# Homo sapiens MAP kinase-interacting serine/threonine-protein kinase 2 (MKNK2)

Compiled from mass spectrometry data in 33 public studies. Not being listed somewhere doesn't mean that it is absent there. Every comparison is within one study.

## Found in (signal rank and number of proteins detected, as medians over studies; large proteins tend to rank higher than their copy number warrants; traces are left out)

• RC-K8 cells; no. 3900 of 7800 (1 study)
• urothelial cells; no. 4800 of 7500 (1 study)
• urothelial cells (Homo sapiens with BK polyomavirus); no. 5000 of 7500 (1 study)
• HMy2.C1R cells; no. 5200 of 7700 (1 study)
• HEK293 cells; no. 7200 of 11000 (1 study)

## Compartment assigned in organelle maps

• cytosol, including cytoskeleton; HCC827 cells

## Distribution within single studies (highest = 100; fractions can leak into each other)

• HCC1419 cells 100, T47D cells 42, MCF7 cells 38, HCC1143 cells 33, down to MDA-MB-157 cells 26
• SUM185PE cells 100, MDA-MB-453 cells 78, BT-549 cells 65, MDA-MB-468 cells 64, down to MDA-MB-231 cells 50
• COG-LL-356h cells 100, CCRF-SB cells 78, P12-ICHIKAWA cells 72, CCRF-HSB-2 cells 68, down to MOLT-4 cells 27

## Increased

• 8 uM Bortezomib (4 h) vs untreated, senescent cells — human IMR90 lung fibroblasts — quantified only in Senescent + Bortezomib (n=4)
• sotorasib (3 days) vs DMSO — human pancreatic ductal adenocarcinoma cells — 2.2x (n=3)
• 5 uM brequinar (24 h) vs DMSO — human PaTu-8988T pancreatic cancer cells — 1.6x (n=3)
• rosiglitazone vs DMSO (4 days) — in vitro differentiated human SGBS adipocytes — 1.8x (n=4)
• rosiglitazone vs DMSO (8 days) — in vitro differentiated human SGBS adipocytes — 1.8x (n=3)
• 10 µM TBBPS vs DMSO (8 days) — in vitro differentiated human SGBS adipocytes — 1.6x (n=4)
• DOT1L inhibitor plus EZH2 inhibitor vs DMSO — human SU-DHL-6 diffuse large B cell lymphoma cells — 2x (n=4)
• hypoxia vs normoxia, both at pH 6.4 — human SW1222 colorectal cancer cells — 2.4x (n=3)

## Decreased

• orthochromatic stage vs polychromatophilic stage — FACS-sorted erythroid cells from in vitro differentiation of human CD34+ hematopoietic stem and progenitor cells — 1.7x (n=4)
• doxycycline-induced AFG3L2 E408Q vs uninduced (DMSO) — human HEK cells with inducible His-tagged AFG3L2 — 1.6x (n=5)
• doxycycline-induced SPG7 E409Q vs uninduced (DMSO) — human HEK cells with inducible His-tagged SPG7 — 3.1x (n=5)
• day 10 of neuronal differentiation vs undifferentiated iPSCs — human KOLF2.1J iPSCs differentiated into neurons in culture — 1.8x (n=5)
• day 14 of neuronal differentiation vs undifferentiated iPSCs — human KOLF2.1J iPSCs differentiated into neurons in culture — 3.1x (n=5)
• day 21 of neuronal differentiation vs undifferentiated iPSCs — human KOLF2.1J iPSCs differentiated into neurons in culture — 2.8x (n=5)
• E14 (1 µM, 18 h) vs DMSO — human MM.1S multiple myeloma cells — 3.5x (n=4)
• compound T (48 h) vs DMSO — human NCI-H660 cells — quantified only in H660 DMSO (n=3)
• 10 µM TBBPA vs DMSO (8 days) — in vitro differentiated human SGBS adipocytes — 2.4x (n=4)
• temozolomide for 6 days vs untreated — human U251 glioblastoma cells under continuous temozolomide treatment — 2.4x (n=5)
• temozolomide for 13 days vs untreated — human U251 glioblastoma cells under continuous temozolomide treatment — 2.3x (n=5)

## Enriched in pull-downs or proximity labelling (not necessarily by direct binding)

• FLAG-MAPK1 pull-down vs empty vector pull-down — anti-FLAG pull-downs from human HCT116 colon cancer cells — 5.9x (n=6)
• GFP-TRIB3 pull-down vs GFP alone — anti-GFP pull-downs from human HEK293T cells transiently expressing GFP-fusion proteins — 46x (n=3)
• GFP-TRIB3 N-terminal deletion pull-down vs GFP alone — anti-GFP pull-downs from human HEK293T cells transiently expressing GFP-fusion proteins — 9.6x (n=3)
• GFP-TRIB3 C-terminal deletion pull-down vs GFP alone — anti-GFP pull-downs from human HEK293T cells transiently expressing GFP-fusion proteins — 92x (n=3)
• FLAG-MAPK1 pull-down vs empty vector pull-down — anti-FLAG pull-downs from human HKE3 colon cancer cells — 4.6x (n=6)

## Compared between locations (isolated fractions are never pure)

• membrane/organelle fraction vs cytosol, resting cells — Homo sapiens CD4+ T cells — 3.4x lower (n=3)

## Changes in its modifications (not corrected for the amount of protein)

• S220 phosphorylation (Q9HBH9): 30 min anti-IgM stimulation vs unstimulated, both with DMSO solvent — human BL-2 Burkitt lymphoma cells — 2x higher (n=2)
• S220 phosphorylation (Q9HBH9): Salmonella infection (30 min) vs uninfected — human HCT116 cells — 1.7x lower (n=3)
• S437 phosphorylation (Q9HBH9): 10% serum (10 min) vs untreated — human cardiac myocytes (HCM) in culture — 2.3x lower (n=4)
• S437 phosphorylation (Q9HBH9): MRTX1257 (24 h) vs DMSO — human MIA PaCa-2 pancreatic cancer cells — 1.6x higher (n=4)
• S437 phosphorylation (Q9HBH9): cisplatin for 24 h vs untreated, V5-CT45 cells — human OVCAR5 ovarian cancer cells — quantified only in CT45 untreated (n=4)
• S437 phosphorylation (Q9HBH9): brigatinib (2.5 µM, 24 h) vs untreated — human OVCAR-8 ovarian cancer cells — 1.7x higher (n=3)
• S437 phosphorylation (Q9HBH9): DYRK1A(WT)-SFB overexpression vs parental — human RPE-1 retinal pigment epithelial cells — 1.7x lower (n=4)
• S452 phosphorylation (Q9HBH9): 10% serum (10 min) vs untreated — human cardiac myocytes (HCM) in culture — 1.8x higher (n=4)
• S452 phosphorylation (Q9HBH9): 10% serum (10 min) vs untreated — human DLD-1 cells — 2.5x higher (n=4)
• S452 phosphorylation (Q9HBH9): 10% serum (10 min) vs untreated — human HaCaT cells — 2x higher (n=4)
• S452 phosphorylation (Q9HBH9): 10% serum (10 min) vs untreated — human ML-1 cells — 1.7x higher (n=4)
• S452 phosphorylation (Q9HBH9): 2 µM rosiglitazone vs solvent control — differentiated human SGBS adipocytes at day 12 — 1.9x higher (n=4)
• S452 phosphorylation (Q9HBH9): differentiated adipocytes (solvent) vs preadipocytes — differentiated human SGBS adipocytes at day 12 vs human SGBS preadipocytes — 4.4x higher (n=4)
• S452 phosphorylation (Q9HBH9): trametinib (1 µM, 2 h) vs DMSO — human WM239a melanoma cells stably expressing BRAF V600E — 2.3x lower (n=4)
• S74 phosphorylation (Q9HBH9): copanlisib (24 h) vs vehicle control (24 h) — human pancreatic ductal adenocarcinoma cells — 2.2x lower (n=3)
• S74 phosphorylation (Q9HBH9): copanlisib plus subasumstat (24 h) vs vehicle control (24 h) — human pancreatic ductal adenocarcinoma cells — 2.5x lower (n=3)
• S74 phosphorylation (Q9HBH9): kinase-dead DYRK1A(K188R)-SFB vs wild-type DYRK1A-SFB overexpression — human RPE-1 retinal pigment epithelial cells — 2.3x higher (n=4)